Mycbpap (MYCBP-associated protein), Mus musculus [Q5SUV2]

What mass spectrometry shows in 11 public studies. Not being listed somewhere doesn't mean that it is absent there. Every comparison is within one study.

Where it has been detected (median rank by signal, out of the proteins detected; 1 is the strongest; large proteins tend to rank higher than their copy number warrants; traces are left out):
  embryonic cerebral cortex — #1000 of 5300 (1 study)
  sperm — #1400 of 4700 (2 studies, 420 to 2400)
  round spermatids — #2100 of 6100 (2 studies, 1500 to 2600)
  cortical GFP-negative cells — #2200 of 3200 (1 study)
  testis — #3500 of 5900 (3 studies, 3100 to 4000)

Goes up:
  early diplotene vs late pachytene spermatocytes — sorted male germ cells from mouse testis — 1.9× (n=3)

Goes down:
  Mov10l1 conditional knockout vs littermate control — testes of adult mice — 3.3× (n=5)
  NHWD870 (4 mg/kg, 3 weeks) vs untreated — testis of six-week-old male C57 mice — 1.4× (n=3)

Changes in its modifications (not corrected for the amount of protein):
  S770 phosphorylation (Q5SUV2): BVD-523 vs no inhibitor, Erk1 R84S, day 3 — mouse NIH3T3 cell clones stably expressing human Erk1 — 79× lower (n=3)